C1s2, Complement C1s-1 subcomponent in Mus musculus

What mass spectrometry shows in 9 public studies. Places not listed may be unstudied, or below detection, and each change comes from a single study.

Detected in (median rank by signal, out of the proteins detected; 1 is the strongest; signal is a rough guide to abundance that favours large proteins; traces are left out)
* blood serum — rank 190 of 660 (2 studies, 160 to 230)
* blood plasma — rank 380 of 1100 (3 studies, 200 to 480)
* prostate — rank 1100 of 3100 (2 studies, 760 to 1400)

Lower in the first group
* blood plasma of aged female C57BL/6J mice; pair feeding vs vehicle in the HFpEF model: 3.4× (n=6)
* mouse Hepa1-6 hepatoma cells; 6-AN/Cys@ZIF-8 (24 h) vs untreated: quantified only in control (n=4)
* prostate tissue of mice; hormone pellet (8 weeks) vs untreated: 11× (n=7)
* subcutaneous white adipose tissue of adult male C57BL/6 mice; high-fat diet vs control diet: 2.1× (n=6)